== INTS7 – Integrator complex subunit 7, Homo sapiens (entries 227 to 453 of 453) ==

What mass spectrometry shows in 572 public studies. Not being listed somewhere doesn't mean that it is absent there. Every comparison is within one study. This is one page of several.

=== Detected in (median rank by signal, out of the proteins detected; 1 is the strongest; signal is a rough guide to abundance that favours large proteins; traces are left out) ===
* Flp-In 293 cells; #3800 of 7700 (1 study)
* Panc 10.05 cells; #3200 of 5500 (1 study)
* induced neurons; #3800 of 7600 (3 studies, 2800 to 3800)
* KG-1 cells; #3400 of 6000 (1 study)
* LP-1 cells; #4000 of 8100 (1 study)
* SW1463 cells; #4100 of 8600 (1 study)
* QBI-293 cells; #3700 of 7000 (1 study)
* AML cells; #3400 of 5800 (4 studies, 1800 to 3800)
* THP-1 macrophages; #3300 of 5500 (5 studies, 630 to 3300)
* LM3 cells; #3200 of 5300 (1 study)
* umbilical vein endothelial cells; #3200 of 5400 (3 studies, 1400 to 4000)
* BT-549 cells; #3800 of 7200 (2 studies, 3300 to 4300)
* MFM223 and MDA-MB-231 cells; #3700 of 6900 (1 study)
* DLD-1 cells; #3900 of 7800 (4 studies, 1200 to 5200)
* kidney tubular epithelial cells; #4300 of 9200 (1 study)
* DAOY cells; #3700 of 7000 (1 study)
* SW620 cells; #3700 of 6800 (3 studies, 3000 to 3900)
* mobilized peripheral blood CD34+ cells; #4100 of 8300 (1 study)
* MNT-1 cells; #3400 of 5800 (2 studies, 2300 to 4600)
* MEL202 R625G-DEG cells; #4000 of 7900 (1 study)
* leukemic stem/progenitor cells; #4000 of 7800 (1 study)
* Capan-2 cells; #3200 of 4900 (1 study)
* MelJuSo cells; #3700 of 6700 (1 study)
* renal proximal tubular epithelial cells; #3900 of 7500 (1 study)
* HFF-1 cells (Homo sapiens with Human betaherpesvirus 5); #3200 of 5100 (1 study)
* colon; #3000 of 4300 (1 study)
* PLB-985 cells; #3500 of 5900 (1 study)
* SD-1 cells; #3400 of 5700 (1 study)
* SCaBER cells; #3300 of 5400 (1 study)
* EOL-1 cells; #3500 of 5900 (1 study)
* Mono-Mac-6 cells; #3500 of 6000 (1 study)
* synovial fibroblasts; #3500 of 6000 (1 study)
* K562 cells; #3600 of 6200 (17 studies, middle half 2900 to 3900)
* NB4 cells; #3500 of 6000 (1 study)
* skull bone marrow; #3000 of 4300 (1 study)
* GP2d cells; #3600 of 6200 (1 study)
* PL-21 cells; #3500 of 5700 (1 study)
* HEL92.1.7 cells; #3500 of 5800 (1 study)
* LX-2 cells; #4000 of 7300 (2 studies, 3200 to 4700)
* differentiated neural progenitor cells; #3600 of 5900 (1 study)
* prostate cancer cells; #4300 of 8400 (2 studies, 3200 to 5300)
* Kasumi-1 cells; #3600 of 5900 (1 study)
* germinal vesicle oocytes; #3600 of 6000 (1 study)
* hESC-derived organoids; #4000 of 7200 (1 study)
* pluripotent stem cells; #3500 of 5600 (1 study)
* RS4;11 cells; #3600 of 5800 (1 study)
* UT-7 cells; #3600 of 5900 (1 study)
* colon organoids; #4100 of 7500 (1 study)
* OV231 cells; #4000 of 7200 (1 study)
* Huh7 cells (Homo sapiens with SARS coronavirus); #3800 of 6500 (1 study)
* pancreatic cancer cells; #3700 of 6300 (3 studies, 1900 to 4300)
* trophectoderm-like cells; #4400 of 8600 (1 study)
* iPSC-derived microglia; #3900 of 6700 (2 studies, 3500 to 4200)
* RPMI-8226 cells; #3700 of 6200 (2 studies, 3300 to 4100)
* SKOV3-IP1 cells; #3800 of 6300 (1 study)
* Huh7 cells; #4100 of 7600 (7 studies, 2900 to 4900)
* H460 cells; #3800 of 6500 (1 study)
* SW1990 cells; #4000 of 7000 (1 study)
* A375R cells; #3600 of 5600 (1 study)
* astrocytes (Homo sapiens with Severe acute respiratory syndrome coronavirus 2); #3600 of 5600 (1 study)
* LNCaP cells; #3800 of 6400 (4 studies, 3400 to 4000)
* T2 cells; #3300 of 4700 (1 study)
* SET-2 cells; #3700 of 5900 (1 study)
* astrocytes (Homo sapiens with Human immunodeficiency virus 1 with Severe acute respiratory syndrome coronavirus 2); #3600 of 5600 (1 study)
* skin tumor; #3900 of 6500 (1 study)
* MRC-5 cells (Homo sapiens with Simian adenovirus Y25 with Severe acute respiratory syndrome coronavirus 2); #3700 of 5900 (1 study)
* DU145 cells; #3800 of 6200 (2 studies, 3700 to 3800)
* U-87 MG cells; #4300 of 7900 (2 studies, 3400 to 5100)
* HUVEC; #4200 of 7500 (4 studies, 3300 to 4700)
* HaCaT cells (Homo sapiens with Human alphaherpesvirus 1); #3900 of 6600 (1 study)
* HEK293T cells (Homo sapiens with Severe acute respiratory syndrome coronavirus 2); #3500 of 5200 (1 study)
* HFFF2 cells (Homo sapiens with Human betaherpesvirus 5); #4000 of 6800 (1 study)
* KM12L4a cells; #3600 of 5600 (1 study)
* KG-1a cells; #3800 of 6000 (1 study)
* CD4+ CAR-T cells; #3500 of 5100 (1 study)
* A549 cells (Homo sapiens with Human adenovirus C serotype 5); #3700 of 5600 (1 study)
* breast; #3700 of 5900 (1 study)
* blood neutrophils; #3500 of 5000 (1 study)
* KM12C cells; #4000 of 6800 (1 study)
* iPSC-derived macrophages; #4700 of 9100 (1 study)
* Hs 578T cells; #3800 of 5800 (1 study)
* melanoma; #4200 of 7400 (2 studies, 4000 to 4500)
* mesangial cells; #4100 of 6800 (1 study)
* astrocytes; #3700 of 5600 (1 study)
* HPAC cells; #3900 of 6100 (1 study)
* BE(2)-C cells; #4300 of 7400 (1 study)
* glioma stem cells; #4600 of 8500 (2 studies, 4100 to 5100)
* T47D cells; #3800 of 5900 (3 studies, 1100 to 4200)
* BLM cells; #4400 of 7700 (1 study)
* monocyte-derived macrophages; #4000 of 6200 (2 studies, 3900 to 4000)
* KM12SM cells; #4100 of 6700 (1 study)
* testis; #3800 of 5700 (1 study)
* patient-derived tumoroids; #4100 of 6600 (1 study)
* embryoid bodies; #4300 of 7200 (1 study)
* pericytes; #4100 of 6500 (1 study)
* WM239A cells; #4300 of 7200 (1 study)
* T-ALL cells; #4400 of 7500 (1 study)
* AC16 cells; #4100 of 6500 (2 studies, 4000 to 4200)
* cerebral organoids; #4200 of 6800 (3 studies)
* induced hepatocytes; #3900 of 5900 (1 study)
* VL-17A cells; #4000 of 6100 (1 study)
* MRC-5 cells; #4000 of 5900 (1 study)
* Calu-3 cells (Homo sapiens with Severe acute respiratory syndrome coronavirus 2); #4500 of 7400 (3 studies, 4200 to 5100)
* iPSC-derived astrocytes; #4300 of 6900 (3 studies, 2600 to 4600)
* hepatic stellate cells; #4200 of 6400 (1 study)
* A-498 cells; #4500 of 7400 (1 study)
* HMC3 cells; #4700 of 8100 (2 studies, 4100 to 5300)
* HFFF2 cells; #4300 of 6700 (1 study)
* NCI-H2030 cells; #4100 of 6200 (1 study)
* 1BR3-hTERT cells; #4500 of 7400 (1 study)
* H441 cells; #4600 of 7700 (2 studies, 4600 to 4700)
* MEG-01 cells; #4500 of 7400 (1 study)
* jejunal enteroids; #4300 of 6700 (1 study)
* bone marrow plasma cells; #4100 of 5900 (1 study)
* endothelial colony forming cells; #4800 of 8300 (1 study)
* medulloblastoma; #4600 of 7700 (2 studies, 3900 to 5400)
* glioblastoma cells; #4900 of 8700 (2 studies, 4300 to 5600)
* LPS141 cells; #4300 of 6600 (1 study)
* telencephalic organoids; #4100 of 5900 (1 study)
* iPSC-derived astrocytes (Homo sapiens with JC polyomavirus); #4600 of 7600 (1 study)
* IMR-90 cells; #4600 of 7500 (1 study)
* brain endothelial cells; #5000 of 8500 (1 study)
* pericytes (Homo sapiens with Human immunodeficiency virus 1 with Severe acute respiratory syndrome coronavirus 2); #4300 of 6500 (1 study)
* SK-MEL-2 cells; #4400 of 6600 (1 study)
* colon cancer cells; #4200 of 6100 (1 study)
* pericytes (Homo sapiens with Severe acute respiratory syndrome coronavirus 2); #4400 of 6500 (1 study)
* Calu-3 cells; #4700 of 7400 (2 studies, 4200 to 5100)
* colorectal cancer organoids; #4400 of 6400 (1 study)
* MCF7 and T47D cells; #4700 of 7400 (1 study)
* aortic endothelial cells; #5100 of 8600 (1 study)
* kidney endothelial cells; #5100 of 8500 (1 study)
* articular chondrocytes; #4700 of 7200 (1 study)
* NCI-H1975 cells; #4900 of 7900 (1 study)
* HEK293 Flp-In cells; #5100 of 8400 (1 study)
* lung endothelial cells; #5200 of 8500 (1 study)
* retinal pigment epithelium; #4800 of 7100 (1 study)
* liver endothelial cells; #5200 of 8400 (1 study)
* cardiac endothelial cells; #5200 of 8400 (1 study)
* liver metastasis; #4800 of 7000 (1 study)
* placenta barrier model; #4800 of 7000 (1 study)
* foreskin fibroblasts; #4900 of 7200 (1 study)
* synovial membrane; #4800 of 7000 (1 study)
* valve interstitial cells; #5100 of 7600 (1 study)
* SK-MEL-147 cells; #5300 of 8000 (1 study)
* cholangiocytes; #5100 of 7500 (1 study)
* medulloblastoma tumor; #5400 of 8300 (1 study)
* blood outgrowth endothelial cells; #5400 of 8300 (1 study)
* colorectal tumor; #6400 of 10000 (1 study)

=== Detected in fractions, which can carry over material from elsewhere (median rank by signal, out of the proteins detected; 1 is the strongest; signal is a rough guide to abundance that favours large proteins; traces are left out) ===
* ARH-77 cells, cell surface; #270 of 2500 (1 study)
* AMO-1 cells, cell surface; #420 of 2600 (1 study)
* L363 cells, cell surface; #530 of 3000 (1 study)
* HEK293 cells, polysome fractions 9-10; #530 of 2900 (1 study)
* HEK293F cells, sucrose cushion pellet; #570 of 2000 (1 study)
* 16HBE14o- cells, microvesicles; #780 of 3800 (1 study)
* 16HBE14o- cells, microvesicles (Homo sapiens with Mycobacteroides abscessus); #870 of 4500 (1 study)
* Jurkat cells, extracellular vesicles; #830 of 3600 (1 study)
* HEK293 cells, chromatin; #1000 of 4500 (1 study)
* Huh7 cells, nucleus; #1100 of 4200 (1 study)
* KBM-7 cells, chromatin; #950 of 3200 (1 study)
* RPE1 cells, chromatin; #1300 of 4600 (1 study)

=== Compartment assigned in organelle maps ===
* nucleus; U2OS cells, NCI-H1568 cells, Flp-In 293 cells, HEK293 cells, SGBS preadipocytes, iNeurons

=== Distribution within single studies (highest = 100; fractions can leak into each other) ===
* RKO cells 100, induced pluripotent stem cells 70, HT-29 cells 40
* RS4;11 cells cell surface 100, EBV B lymphoblastoid cells cell surface 99, BV-173 cells cell surface 85, REH cells cell surface 72, down to SUP-B15 cells cell surface 63
* HL-60 cells 100, ML-2 cells 92, SKM-1 cells 84, MM6 cells 84, down to KG-1a cells 48
* HEK293T cells 100, HCT116 cells 77, U2OS cells 58, RPE1 cells 53
* SNU-387 cells 100, HLF cells 60, HLE cells 56, PH5CH hepatocytes 49, down to SNU-182 cells 29
* PANC-1 cells 100, MIA PaCa-2 cells 88, AsPC-1 cells 58, Panc 10.05 cells 52, down to SW1990 cells 37
* SNU-387 cells 100, HLF cells 60, HLE cells 57, PH5CM-LTb1 cells 49, down to SNU-182 cells 29
* fractions of HEK293T cells: microsomes 100, whole 91, SEC61b-positive ER membrane vesicles 48

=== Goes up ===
* human ASC/TERT1 adipose-derived mesenchymal stem cells carrying an empty vector | osteogenic induction for 14 days vs growth medium (day 0), mock control cells | 1.6× (n=3)
* human HCT116 colorectal cancer cells | CSC-enriched spheroids in serum-free 3D culture vs adherent parental cells in serum-containing medium | 1.8× (n=3)
* crude chromatin fraction of human HEK293 cells | heat shock vs control | 3.2× (n=3)
* crude chromatin fraction of human HEK293 cells | heat shock followed by recovery vs control | 2.5× (n=3)
* urea-soluble insoluble fraction of human HEK293 cells transfected with huntingtin exon 1 constructs | Httex1 72Q vs Httex1 16Q | 5.1× (n=3)
* urea-soluble insoluble fraction of human HEK293 cells transfected with huntingtin exon 1 constructs | Httex1 72Q-GFP vs GFP alone | 12× (n=3)
* human induced pluripotent stem cells 201B7 vs human dermal fibroblasts HDF1388 in culture | iPSC 201B7 vs parental dermal fibroblasts | 2× (n=3)
* human KOLF2.1J iPSCs differentiated into neurons in culture | day 3 of neuronal differentiation vs undifferentiated iPSCs | 1.5× (n=5)
* human Ff-I01 iPSCs differentiated into hepatocyte-like cells in 2D culture | day 11 of differentiation vs day 0 iPSCs | 1.3× (n=3)
* human Ff-I01 iPSCs differentiated into hepatocyte-like cells in 2D culture | day 13 of differentiation vs day 0 iPSCs | 1.5× (n=3)
* human Ff-I01 iPSCs differentiated into hepatocyte-like cells in 2D culture | day 17 of differentiation vs day 0 iPSCs | 2.3× (n=2)
* human Ff-I01 iPSCs differentiated into hepatocyte-like cells in 2D culture | day 21 of differentiation vs day 0 iPSCs | 2.1× (n=3)
* liver tissue from patients with hepatocellular carcinoma | hepatocellular carcinoma tumor vs adjacent non-tumor tissue | 3.2× (n=124)
* human SH-SY5Y neuroblastoma cells | differentiated vs undifferentiated, wild type | 1.5× (n=3)
* chromatin fraction of human U2OS cells | H2O2 (20 min) vs untreated | 1.6× (n=4)

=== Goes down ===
* 10-week cortical organoids differentiated from human induced pluripotent stem cells vs human induced pluripotent stem cells (UCLiOO017-A-1 line) | cortical organoids (IDMA medium) vs undifferentiated iPSCs | 5.3× (n=3)
* human HEK293T cells | DMAC1 knockout vs wild type | 1.5× (n=3)
* human HepG2 cells | simvastatin (25 µM, 48 h) vs vehicle control | quantified only in control (n=3, technical repeats)
* human HT-1080 cells | PSTK knockout vs wild type, both treated with BSO | quantified only in wild type + BSO (n=5)
* human Huh7.5 hepatoma cells transduced with lentivirus | Zika virus infection vs mock, in empty-vector control cells | 1.7× (n=4)
* human Huh7.5 hepatoma cells transduced with lentivirus | dengue virus 2 infection vs mock, in empty-vector control cells | 1.9× (n=5)
* proliferative early-passage human IMR90 lung fibroblasts | DMAG-17 (3 days) vs untreated | 1.6× (n=3)
* human KOLF2.1J iPSCs differentiated into neurons in culture | day 21 of neuronal differentiation vs undifferentiated iPSCs | 1.7× (n=5)
* human KOLF2.1J iPSCs differentiated into neurons in culture | day 28 of neuronal differentiation vs undifferentiated iPSCs | 2.7× (n=5)
* human NGN3-inducible iPSC-derived neurons (NGN3m line) differentiated in culture | day 3 vs day 0 of doxycycline-induced NGN3 differentiation | 1.9× (n=3)
* immortalized human KM155C25 skeletal muscle satellite cells | differentiation day 4 (96 h) vs proliferating myoblasts (day -1) | 1.3× (n=3)
* human MCF7 breast cancer cells | long-term estrogen-deprived (LTED) vs parental, both serum-starved and unstimulated | 1.6× (n=3)
* human ReNcell neural stem cells differentiated into neurons | day 8 vs day 0 of neuronal induction, 2D culture | 1.4× (n=2)
* human ReNcell neural stem cells differentiated into neurons | day 18 vs day 0 of neuronal induction, 2D culture | 1.5× (n=2)
* human ReNcell neural stem cells differentiated into neurons | day 3 vs day 0 of neuronal induction, 3D culture | 1.3× (n=2)
* human ReNcell neural stem cells differentiated into neurons | day 18 vs day 0 of neuronal induction, 3D culture | 1.3× (n=2)
* human RPE1 cells arrested in G1 with palbociclib | enlarged cells vs contact-inhibited cells, both in palbociclib for 6 days | 1.7× (n=3)
* human SH-SY5Y neuroblastoma cells | retinoic acid (7 days) vs vehicle | 1.6× (n=3)
* human WI-38 fibroblast cells | aging vs control | 1.9×

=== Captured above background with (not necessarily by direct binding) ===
* GFP-Trap pull-downs from human HEK-293 T-REx Flp-In cells | GFP-METTL9 pull-down vs GFP alone | quantified only in GFP-METTL9 (n=3)
* tandem affinity purifications from human HEK Flp-In cells | INTS10 pull-down vs GFP control | quantified only in INTS10 bait (n=4)
* Strep affinity pull-downs from human HEK293T cells | TwinStrep-AMPK alpha1 pull-down vs vector control pull-down | quantified only in AMPK alpha1 bait (n=3)
* anti-GFP co-IPs from human HEK293T cells expressing eGFP-tagged proteins | wild-type eGFP-FUS co-IP vs FLAG-eGFP control co-IP | quantified only in WT FUS (n=3)
* anti-GFP co-IPs from human HEK293T cells expressing eGFP-tagged proteins | P525L eGFP-FUS co-IP vs FLAG-eGFP control co-IP | quantified only in P525L FUS (n=3)
* Strep-Tactin pull-downs from human HEK293T cell lysate | H1.2 pull-down vs empty beads | 19× (n=3)
* anti-FLAG pull-downs from human MDA-MB-231 cells | Flag-UBL3 pull-down vs Flag empty vector | quantified only in Flag-UBL3 (n=3)
* anti-FLAG pull-downs from human MDA-MB-231 cells | Flag-UBL3 pull-down vs Flag-UBL3 C113/114A mutant pull-down | quantified only in Flag-UBL3 (n=3)
* anti-HA pull-downs of the chromatin fraction from human U2OS SPT6-AID cells | HA-RPB3 pull-down vs untagged control pull-down | quantified only in HA-RPB3 control (n=3)

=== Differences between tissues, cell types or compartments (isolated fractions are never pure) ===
* Homo sapiens | blood outgrowth endothelial cells vs umbilical vein endothelial cells, both untreated | 1.5× lower (n=3)
* Homo sapiens CD4+ T cells | nucleus vs cytosol, resting cells | 6.3× higher (n=3)
* Homo sapiens cultured cells | nucleus vs cytoplasm in mock-infected cells | 4.6× higher (n=4)
* Homo sapiens | foreskin fibroblasts vs HS980 embryonic stem cells | 1.4× lower (n=3)
* Homo sapiens foreskin fibroblasts | nuclear vs cytoplasmic fraction, mock-infected | 13× higher (n=3)
* Homo sapiens HEK293F cells | nuclear fraction vs cytoplasmic fraction | 7.5× higher (n=4)
* Homo sapiens | HUVECs vs iPSCs | 2.8× lower (n=3)
* human neural stem cells | nucleus vs cytosol | 2.2× higher (n=4)
* Homo sapiens | RKO cells vs iPSCs | 1.4× higher (n=3)
* Homo sapiens | fibroblast-like synoviocytes vs mesenchymal stromal cells | 2.2× lower (n=5)

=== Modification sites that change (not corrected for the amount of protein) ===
* K37 ubiquitination (GlyGly-Lys) (Q9NVH2): human A549-ACE2 cells | SARS-CoV-2 infection (24 h) vs mock | 1.6× lower (n=4)
* K867 ubiquitination (GlyGly-Lys) (Q9NVH2): human A549-ACE2 cells | SARS-CoV-2 infection (24 h) vs mock | 1.7× lower (n=4)
* S338 phosphorylation (Q9NVH2): human BT-474 cells | 10% serum (10 min) vs untreated | 21× higher (n=4)
* Y935 phosphotyrosine (Q9NVH2): human TMD8 lymphoma cells expressing BTK | pirtobrutinib vs DMSO in wild-type BTK cells | 1.6× lower (n=2)
* Y935 phosphotyrosine (Q9NVH2): human TMD8 lymphoma cells expressing BTK | pirtobrutinib vs DMSO in BTK L528W cells | 3.3× lower (n=3)